Small molecules identified in miso by LC-MS/MS

Miso is a paste of soybeans fermented with the koji mould Aspergillus oryzae, during which proteins are broken down into peptides and amino acids. Samples were frozen, extracted with ethanol and analysed by reverse-phase liquid chromatography with tandem mass spectrometry in positive ion mode, and compounds were named by library matching.

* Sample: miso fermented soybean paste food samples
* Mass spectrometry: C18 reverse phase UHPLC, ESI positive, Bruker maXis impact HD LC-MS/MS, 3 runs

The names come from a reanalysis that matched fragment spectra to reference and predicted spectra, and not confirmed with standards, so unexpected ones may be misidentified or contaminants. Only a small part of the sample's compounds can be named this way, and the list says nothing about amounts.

metabolite,runs found in
Asp-Phe,3/3
Tetrahydroharman-3-carboxylic acid,3/3
Tryptophan,3/3
Tyrosine,3/3
Tyrosyl-proline,3/3
1-beta-D-Glucopyranosyl-tryptophan,2/3

Short peptides such as Asp-Phe and Tyr-Pro fit the protein breakdown that happens during fermentation. Tetrahydroharman-3-carboxylic acid and glucosylated tryptophan are tryptophan derivatives that form in fermented and heated foods.